== DnaJ heat shock protein family (Hsp40) member C8 (DNAJC8), Sus scrofa [A0A286ZJL8] ==

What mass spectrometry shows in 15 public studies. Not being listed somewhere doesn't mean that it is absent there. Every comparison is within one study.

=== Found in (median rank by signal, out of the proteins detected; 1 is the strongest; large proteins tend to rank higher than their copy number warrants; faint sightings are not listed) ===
  endometrium [no. 950 of 5100 (1 study)]
  pancreatic ductal organoids [no. 1400 of 8300 (1 study)]
  peripheral blood mononuclear cells [no. 850 of 2800 (1 study)]
  anterior pituitary cells [no. 1600 of 6400 (1 study)]
  jejunum [no. 1200 of 3500 (1 study)]
  stomach fundus [no. 1100 of 2400 (1 study)]
  lung [no. 1600 of 4600 (1 study)]
  longissimus dorsi muscle [no. 1800 of 5100 (1 study)]
  airway leukocytes [no. 1300 of 2400 (1 study)]
  pancreas [no. 2100 of 6500 (2 studies, 1900 to 2200)]
  cecum [no. 1600 of 3500 (1 study)]
  proximal colon [no. 1700 of 3500 (1 study)]
  lung [no. 1500 of 2400 (1 study)]
  lung lower lobe [no. 1800 of 3200 (1 study)]
  lung upper lobe [no. 1800 of 2900 (1 study)]
  liver [no. 2600 of 5600 (1 study)]
  distal colon [no. 2100 of 3200 (1 study)]
  kidney [no. 2200 of 3300 (1 study)]
  cerebral cortex [no. 3000 of 4600 (1 study)]
  pituitary gland [no. 3600 of 6400 (1 study)]

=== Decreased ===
  6 months vs 0 months old, large-body Lijiang pigs [longissimus dorsi muscle of large-body Lijiang pigs]: 1.5-fold (n=3)